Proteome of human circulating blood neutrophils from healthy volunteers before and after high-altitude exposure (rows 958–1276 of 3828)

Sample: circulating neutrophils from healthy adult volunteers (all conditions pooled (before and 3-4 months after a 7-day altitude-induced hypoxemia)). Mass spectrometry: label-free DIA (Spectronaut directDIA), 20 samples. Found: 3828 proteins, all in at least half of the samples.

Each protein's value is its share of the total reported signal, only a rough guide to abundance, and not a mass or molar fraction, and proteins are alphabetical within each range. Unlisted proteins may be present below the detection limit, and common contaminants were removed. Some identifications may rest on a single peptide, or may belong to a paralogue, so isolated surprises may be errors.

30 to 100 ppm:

| symbol | description |
| --- | --- |
| ACAA2 | 3-ketoacyl-CoA thiolase, mitochondrial |
| ACADM | Medium-chain specific acyl-CoA dehydrogenase, mitochondrial |
| ACAT2 | Acetyl-CoA acetyltransferase, cytosolic |
| ACP1 | Low molecular weight phosphotyrosine protein phosphatase |
| ACSL4 | Long-chain-fatty-acid--CoA ligase 4 |
| ACTL6A | Actin-like protein 6A |
| ADAR | Double-stranded RNA-specific adenosine deaminase |
| ADPGK | ADP-dependent glucokinase |
| ADSL | Adenylosuccinate lyase |
| AGPS | Alkyldihydroxyacetonephosphate synthase, peroxisomal |
| ALDH16A1 | Aldehyde dehydrogenase family 16 member A1 |
| ANO10 | Anoctamin-10 |
| AP3B1 | AP-3 complex subunit beta-1 |
| AP3D1 | AP-3 complex subunit delta-1 |
| ARF4 | ADP-ribosylation factor 4 |
| ARF6 | ADP-ribosylation factor 6 |
| ARFGEF1 | Brefeldin A-inhibited guanine nucleotide-exchange protein 1 |
| ARHGAP30 | Rho GTPase-activating protein 30 |
| ARHGEF18 | Rho guanine nucleotide exchange factor 18 |
| ARL8A | ADP-ribosylation factor-like protein 8A |
| ASL | Argininosuccinate lyase |
| ATL3 | Atlastin-3 |
| ATP1A1 | Sodium/potassium-transporting ATPase subunit alpha-1 |
| ATP5F1C | ATP synthase F(1) complex subunit gamma, mitochondrial |
| ATP5PD | ATP synthase peripheral stalk subunit d, mitochondrial |
| ATP5PO | ATP synthase peripheral stalk subunit OSCP, mitochondrial |
| ATP6V1D | V-type proton ATPase subunit D |
| ATP6V1G1 | V-type proton ATPase subunit G 1 |
| ATP6V1H | V-type proton ATPase subunit H |
| BLMH | Bleomycin hydrolase |
| BRI3BP | BRI3-binding protein |
| BSG | Basigin |
| CACYBP | Calcyclin-binding protein |
| CBR1 | Carbonyl reductase [NADPH] 1 |
| CCDC22 | Coiled-coil domain-containing protein 22 |
| CHMP2A | Charged multivesicular body protein 2a |
| CLEC12A | C-type lectin domain family 12 member A |
| CLIC4 | Chloride intracellular channel protein 4 |
| CLINT1 | Clathrin interactor 1 |
| COASY | Bifunctional coenzyme A synthase |
| COPG2 | Coatomer subunit gamma-2 |
| COPS2 | COP9 signalosome complex subunit 2 |
| CRISPLD2 | Cysteine-rich secretory protein LCCL domain-containing 2 |
| CRKL | Crk-like protein |
| CTBS | Di-N-acetylchitobiase |
| CTSB | Cathepsin B |
| CUL2 | Cullin-2 |
| CXCR2 | C-X-C chemokine receptor type 2 |
| CYBC1 | Cytochrome b-245 chaperone 1 |
| CYSTM1 | Cysteine-rich and transmembrane domain-containing protein 1 |
| CYTH1 | Cytohesin-1 |
| DCXR | L-xylulose reductase |
| DDX6 | Probable ATP-dependent RNA helicase DDX6 |
| DECR1 | 2,4-dienoyl-CoA reductase [(3E)-enoyl-CoA-producing], mitochondrial |
| DERA | Deoxyribose-phosphate aldolase |
| DGKA | Diacylglycerol kinase alpha |
| DIAPH2 | Protein diaphanous homolog 2 |
| DNAJA2 | DnaJ homolog subfamily A member 2 |
| DNAJC5 | DnaJ homolog subfamily C member 5 |
| DNAJC8 | DnaJ homolog subfamily C member 8 |
| DNM1L | Dynamin-1-like protein |
| DOCK5 | Dedicator of cytokinesis protein 5 |
| EIF2S1 | Eukaryotic translation initiation factor 2 subunit 1 |
| EIF3C | Eukaryotic translation initiation factor 3 subunit C |
| EIF3I | Eukaryotic translation initiation factor 3 subunit I |
| EIF3L | Eukaryotic translation initiation factor 3 subunit L |
| EIF3M | Eukaryotic translation initiation factor 3 subunit M |
| EPS15 | Epidermal growth factor receptor substrate 15 |
| EPS15L1 | Epidermal growth factor receptor substrate 15-like 1 |
| ERLIN2 | Erlin-2 |
| ETFB | Electron transfer flavoprotein subunit beta |
| FAH | Fumarylacetoacetase |
| FDPS | Farnesyl pyrophosphate synthase |
| FH | Fumarate hydratase, mitochondrial |
| FKBP15 | FK506-binding protein 15 |
| FKBP3 | Peptidyl-prolyl cis-trans isomerase FKBP3 |
| FNBP1 | Formin-binding protein 1 |
| FPR1 | fMet-Leu-Phe receptor |
| FPR2 | N-formyl peptide receptor 2 |
| FTH1 | Ferritin heavy chain |
| GABARAPL1 | Gamma-aminobutyric acid receptor-associated protein-like 1 |
| GARS1 | Glycine--tRNA ligase |
| GCLM | Glutamate--cysteine ligase regulatory subunit |
| GET3 | ATPase GET3 |
| GLO1 | Lactoylglutathione lyase |
| GLUD1 | Glutamate dehydrogenase 1, mitochondrial |
| GMPPB | Mannose-1-phosphate guanylyltransferase catalytic subunit beta |
| GNA13 | Guanine nucleotide-binding protein subunit alpha-13 |
| GNB4 | Guanine nucleotide-binding protein subunit beta-4 |
| GOT1 | Aspartate aminotransferase, cytoplasmic |
| GOT2 | Aspartate aminotransferase, mitochondrial |
| GPAT3 | Glycerol-3-phosphate acyltransferase 3 |
| GRHPR | Glyoxylate reductase/hydroxypyruvate reductase |
| GSS | Glutathione synthetase |
| GSTK1 | Glutathione S-transferase kappa 1 |
| HADH | Hydroxyacyl-coenzyme A dehydrogenase, mitochondrial |
| HARS1 | Histidine--tRNA ligase, cytoplasmic |
| HCFC1 | Host cell factor 1 |
| HDHD2 | Haloacid dehalogenase-like hydrolase domain-containing protein 2 |
| HIP1 | Huntingtin-interacting protein 1 |
| HK2 | Hexokinase-2 |
| HLA-A | HLA class I histocompatibility antigen, A alpha chain |
| HLA-B | HLA class I histocompatibility antigen, B alpha chain |
| HLA-E | HLA class I histocompatibility antigen, alpha chain E |
| HMGN1 | Non-histone chromosomal protein HMG-14 |
| HSDL2 | Hydroxysteroid dehydrogenase-like protein 2 |
| HTATIP2 | Protein HTATIP2 |
| HYOU1 | Hypoxia up-regulated protein 1 |
| IFI35 | Interferon-induced 35 kDa protein |
| IGKC | Immunoglobulin kappa constant |
| IMMT | MICOS complex subunit MIC60 |
| IPO5 | Importin-5 |
| ITPRIP | Inositol 1,4,5-trisphosphate receptor-interacting protein |
| KARS1 | Lysine--tRNA ligase |
| KBTBD11 | Kelch repeat and BTB domain-containing protein 11 |
| KHDRBS1 | KH domain-containing, RNA-binding, signal transduction-associated protein 1 |
| LAMTOR2 | Ragulator complex protein LAMTOR2 |
| LCP2 | Lymphocyte cytosolic protein 2 |
| LIMS1 | LIM and senescent cell antigen-like-containing domain protein 1 |
| LRCH4 | Leucine-rich repeat and calponin homology domain-containing protein 4 |
| LRG1 | Leucine-rich alpha-2-glycoprotein |
| MANBA | Beta-mannosidase |
| MANF | Mesencephalic astrocyte-derived neurotrophic factor |
| MAP1S | Microtubule-associated protein 1S |
| MAPKAPK2 | MAP kinase-activated protein kinase 2 |
| MARS1 | Methionine--tRNA ligase, cytoplasmic |
| MFSD10 | Major facilitator superfamily domain-containing protein 10 |
| MGST1 | Microsomal glutathione S-transferase 1 |
| MOB1A | MOB kinase activator 1A |
| MOGS | Mannosyl-oligosaccharide glucosidase |
| MPST | 3-mercaptopyruvate sulfurtransferase |
| MTAP | S-methyl-5'-thioadenosine phosphorylase |
| MYH14 | Myosin-14 |
| MYO5A | Unconventional myosin-Va |
| NADSYN1 | Glutamine-dependent NAD(+) synthetase |
| NDUFA8 | NADH dehydrogenase [ubiquinone] 1 alpha subcomplex subunit 8 |
| NDUFS1 | NADH-ubiquinone oxidoreductase 75 kDa subunit, mitochondrial |
| NEK9 | Serine/threonine-protein kinase Nek9 |
| NIPSNAP3A | Protein NipSnap homolog 3A |
| NSFL1C | NSFL1 cofactor p47 |
| NUDT21 | Cleavage and polyadenylation specificity factor subunit 5 |
| NUDT5 | ADP-sugar pyrophosphatase |
| NUP205 | Nuclear pore complex protein Nup205 |
| OSBPL8 | Oxysterol-binding protein-related protein 8 |
| OTULINL | Inactive ubiquitin thioesterase OTULINL |
| PACS1 | Phosphofurin acidic cluster sorting protein 1 |
| PAFAH1B2 | Platelet-activating factor acetylhydrolase IB subunit alpha2 |
| PARP4 | Protein mono-ADP-ribosyltransferase PARP4 |
| PCYOX1 | Prenylcysteine oxidase 1 |
| PDCD6 | Programmed cell death protein 6 |
| PDLIM7 | PDZ and LIM domain protein 7 |
| PHKA2 | Phosphorylase b kinase regulatory subunit alpha, liver isoform |
| PICALM | Phosphatidylinositol-binding clathrin assembly protein |
| PIK3CD | Phosphatidylinositol 4,5-bisphosphate 3-kinase catalytic subunit delta isoform |
| PIP4P2 | Type 2 phosphatidylinositol 4,5-bisphosphate 4-phosphatase |
| PLAUR | Urokinase plasminogen activator surface receptor |
| PLP2 | Proteolipid protein 2 |
| PLPBP | Pyridoxal phosphate homeostasis protein |
| PLSCR1 | Phospholipid scramblase 1 |
| PLXNC1 | Plexin-C1 |
| POR | NADPH--cytochrome P450 reductase |
| POTEJ | POTE ankyrin domain family member J |
| PPA1 | Inorganic pyrophosphatase |
| PPA2 | Inorganic pyrophosphatase 2, mitochondrial |
| PPM1F | Protein phosphatase 1F |
| PPP2R2A | Serine/threonine-protein phosphatase 2A 55 kDa regulatory subunit B alpha isoform |
| PPP2R5A | Serine/threonine-protein phosphatase 2A 56 kDa regulatory subunit alpha isoform |
| PPP6C | Serine/threonine-protein phosphatase 6 catalytic subunit |
| PPP6R1 | Serine/threonine-protein phosphatase 6 regulatory subunit 1 |
| PRDX2 | Peroxiredoxin-2 |
| PRKACB | cAMP-dependent protein kinase catalytic subunit beta |
| PRKAG1 | 5'-AMP-activated protein kinase subunit gamma-1 |
| PRPF19 | Pre-mRNA-processing factor 19 |
| PSAP | Prosaposin |
| PSMB4 | Proteasome subunit beta type-4 |
| PSMB9 | Proteasome subunit beta type-9 |
| PSMC1 | 26S proteasome regulatory subunit 4 |
| PSMC4 | 26S proteasome regulatory subunit 6B |
| PSMC5 | 26S proteasome regulatory subunit 8 |
| PSMD12 | 26S proteasome non-ATPase regulatory subunit 12 |
| PSMD4 | 26S proteasome non-ATPase regulatory subunit 4 |
| PSMD5 | 26S proteasome non-ATPase regulatory subunit 5 |
| PSMD6 | 26S proteasome non-ATPase regulatory subunit 6 |
| PSPC1 | Paraspeckle component 1 |
| PTPN1 | Tyrosine-protein phosphatase non-receptor type 1 |
| PTPN11 | Tyrosine-protein phosphatase non-receptor type 11 |
| PTPN12 | Tyrosine-protein phosphatase non-receptor type 12 |
| PTPRE | Receptor-type tyrosine-protein phosphatase epsilon |
| PYGB | Glycogen phosphorylase, brain form |
| QARS1 | Glutamine--tRNA ligase |
| RAB22A | Ras-related protein Rab-22A |
| RAB24 | Ras-related protein Rab-24 |
| RAB5A | Ras-related protein Rab-5A |
| RAB8A | Ras-related protein Rab-8A |
| RAB8B | Ras-related protein Rab-8B |
| RBP7 | Retinoid-binding protein 7 |
| REEP5 | Receptor expression-enhancing protein 5 |
| RFLNB | Refilin-B |
| RGS14 | Regulator of G-protein signaling 14 |
| RGS19 | Regulator of G-protein signaling 19 |
| RPA1 | Replication protein A 70 kDa DNA-binding subunit |
| RPIA | Ribose-5-phosphate isomerase |
| RPL10A | Large ribosomal subunit protein uL1 |
| RPL14 | Large ribosomal subunit protein eL14 |
| RPL23A | Large ribosomal subunit protein uL23 |
| RPL27A | Large ribosomal subunit protein uL15 |
| RPL3 | Large ribosomal subunit protein uL3 |
| RPL7 | Large ribosomal subunit protein uL30 |
| RPS10 | Small ribosomal subunit protein eS10 |
| RPS12 | Small ribosomal subunit protein eS12 |
| RPS13 | Small ribosomal subunit protein uS15 |
| RPS14 | Small ribosomal subunit protein uS11 |
| RPS15A | Small ribosomal subunit protein uS8 |
| RPS16 | Small ribosomal subunit protein uS9 |
| RPS19 | Small ribosomal subunit protein eS19 |
| RPS25 | Small ribosomal subunit protein eS25 |
| RPS5 | Small ribosomal subunit protein uS7 |
| RPS7 | Small ribosomal subunit protein eS7 |
| RPS9 | Small ribosomal subunit protein uS4 |
| RRAGC | Ras-related GTP-binding protein C |
| RTCB | RNA-splicing ligase RtcB homolog |
| RUVBL1 | RuvB-like 1 |
| SAFB | Scaffold attachment factor B1 |
| SAMM50 | Sorting and assembly machinery component 50 homolog |
| SAR1A | Small COPII coat GTPase SAR1A |
| SAR1B | Small COPII coat GTPase SAR1B |
| SCAMP2 | Secretory carrier-associated membrane protein 2 |
| SCCPDH | Saccharopine dehydrogenase-like oxidoreductase |
| SDHA | Succinate dehydrogenase [ubiquinone] flavoprotein subunit, mitochondrial |
| SEC11A | Signal peptidase complex catalytic subunit SEC11A |
| SEC13 | Protein SEC13 homolog |
| SEC24C | Protein transport protein Sec24C |
| SEC31A | Protein transport protein Sec31A |
| SH3GLB1 | Endophilin-B1 |
| SHMT1 | Serine hydroxymethyltransferase, cytosolic |
| SLC15A4 | Solute carrier family 15 member 4 |
| SLC27A3 | Long-chain fatty acid transport protein 3 |
| SMAP2 | Stromal membrane-associated protein 2 |
| SMARCA5 | SWI/SNF-related matrix-associated actin-dependent regulator of chromatin subfamily A member 5 |
| SMARCC2 | SWI/SNF complex subunit SMARCC2 |
| SNRPA1 | U2 small nuclear ribonucleoprotein A' |
| SNRPD1 | Small nuclear ribonucleoprotein Sm D1 |
| SNX2 | Sorting nexin-2 |
| SOS2 | Son of sevenless homolog 2 |
| SPART | Spartin |
| SPCS2 | Signal peptidase complex subunit 2 |
| SPCS3 | Signal peptidase complex subunit 3 |
| SRI | Sorcin |
| SRP14 | Signal recognition particle 14 kDa protein |
| SRP9 | Signal recognition particle 9 kDa protein |
| SRRT | Serrate RNA effector molecule homolog |
| SRSF2 | Serine/arginine-rich splicing factor 2 |
| SRSF7 | Serine/arginine-rich splicing factor 7 |
| STIM1 | Stromal interaction molecule 1 |
| STING1 | Stimulator of interferon genes protein |
| STXBP5 | Syntaxin-binding protein 5 |
| SULT1B1 | Sulfotransferase 1B1 |
| SURF4 | Surfeit locus protein 4 |
| TAP1 | Antigen peptide transporter 1 |
| TAPBP | Tapasin |
| TBC1D13 | TBC1 domain family member 13 |
| TBXAS1 | Thromboxane-A synthase |
| THRAP3 | Thyroid hormone receptor-associated protein 3 |
| TLR2 | Toll-like receptor 2 |
| TMEM43 | Transmembrane protein 43 |
| TMX4 | Thioredoxin-related transmembrane protein 4 |
| TNFAIP8L2 | Tumor necrosis factor alpha-induced protein 8-like protein 2 |
| TNPO3 | Transportin-3 |
| TOP1 | DNA topoisomerase 1 |
| TPM1 | Tropomyosin alpha-1 chain |
| TPT1 | Translationally-controlled tumor protein |
| TSG101 | Tumor susceptibility gene 101 protein |
| TSNAX | Translin-associated protein X |
| TUBB2A/TUBB2B | Tubulin beta-2A chain |
| TXNL1 | Thioredoxin-like protein 1 |
| UBA3 | NEDD8-activating enzyme E1 catalytic subunit |
| UBA7 | Ubiquitin-like modifier-activating enzyme 7 |
| UBE2D3/UBE2D2 | Ubiquitin-conjugating enzyme E2 D3 |
| UBE2K | Ubiquitin-conjugating enzyme E2 K |
| UBLCP1 | Ubiquitin-like domain-containing CTD phosphatase 1 |
| UBQLN1 | Ubiquilin-1 |
| USP9X | Ubiquitin carboxyl-terminal hydrolase 9X |
| VAMP2 | Vesicle-associated membrane protein 2 |
| VAMP7 | Vesicle-associated membrane protein 7 |
| VAMP8 | Vesicle-associated membrane protein 8 |
| VARS1 | Valine--tRNA ligase |
| VPS18 | Vacuolar protein sorting-associated protein 18 homolog |
| VPS26B | Vacuolar protein sorting-associated protein 26B |
| VTA1 | Vacuolar protein sorting-associated protein VTA1 homolog |
| WASHC5 | WASH complex subunit 5 |
| XPNPEP1 | Xaa-Pro aminopeptidase 1 |
| YBX1 | Y-box-binding protein 1 |

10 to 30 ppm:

| gene | protein name |
| --- | --- |
| BZW1 | eIF5-mimic protein 2 |
| C1QBP | Complement component 1 Q subcomponent-binding protein, mitochondrial |
| DCPS | m7GpppX diphosphatase |
| ETF1 | Eukaryotic peptide chain release factor subunit 1 |
| FBL | rRNA 2'-O-methyltransferase fibrillarin |
| GFUS | GDP-L-fucose synthase |
| IFIT2 | Interferon-induced protein with tetratricopeptide repeats 2 |
| IST1 | IST1 homolog |
| LAP3 | Cytosol aminopeptidase |
| LNPK | Endoplasmic reticulum junction formation protein lunapark |
| MINDY1 | Ubiquitin carboxyl-terminal hydrolase MINDY-1 |
| PPM1A | Protein phosphatase 1A |
| PPP1R18 | Phostensin |
| PSMD10 | 26S proteasome non-ATPase regulatory subunit 10 |
| PTGR1 | Prostaglandin reductase 1 |
| PTPN7 | Tyrosine-protein phosphatase non-receptor type 7 |
| RNF213 | E3 ubiquitin-protein ligase RNF213 |
| RPL23 | Large ribosomal subunit protein uL14 |
| RPL9 | Large ribosomal subunit protein uL6 |
| RPS11 | Small ribosomal subunit protein uS17 |
| RPS20 | Small ribosomal subunit protein uS10 |
| RPS6KA3 | Ribosomal protein S6 kinase alpha-3 |
| SP100 | Nuclear autoantigen Sp-100 |
| STAT5B | Signal transducer and activator of transcription 5B |
| SYNGR2 | Synaptogyrin-2 |
| U2AF1 | Splicing factor U2AF 35 kDa subunit |
| USP7 | Ubiquitin carboxyl-terminal hydrolase 7 |